## RPRD1B (Regulation of nuclear pre-mRNA domain-containing protein) in Bos taurus [A0A3Q1MWX6]

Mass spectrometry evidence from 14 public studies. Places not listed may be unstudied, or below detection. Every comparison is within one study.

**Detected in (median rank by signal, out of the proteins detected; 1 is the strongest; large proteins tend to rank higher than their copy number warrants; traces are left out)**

cumulus cells	no. 550 of 2100 (1 study)
submandibular gland	no. 790 of 3100 (1 study)
anterior pituitary	no. 950 of 3800 (1 study)
testis	no. 1500 of 4400 (1 study)
blastocyst	no. 1200 of 2200 (2 studies, 1000 to 1500)
kidney	no. 2100 of 5200 (1 study)
rumen epithelium	no. 1600 of 3000 (1 study)
myoblasts	no. 2100 of 4800 (1 study)
arcuate nucleus	no. 2100 of 4300 (1 study)
granulosa cells	no. 2200 of 4100 (1 study)

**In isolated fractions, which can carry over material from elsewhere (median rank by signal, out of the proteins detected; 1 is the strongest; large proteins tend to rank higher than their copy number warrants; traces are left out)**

rod outer segments, membranes	no. 850 of 2900 (1 study)

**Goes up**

blastocyst vs 8-12 cell stage [pools of 4 in vivo-developed embryos from Holstein donor cows]: quantified only in blastocyst (n=4)

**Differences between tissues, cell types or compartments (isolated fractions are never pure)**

endometrium vs oviduct [Bos taurus decellularized extracellular matrix]: 1.5x higher (n=10)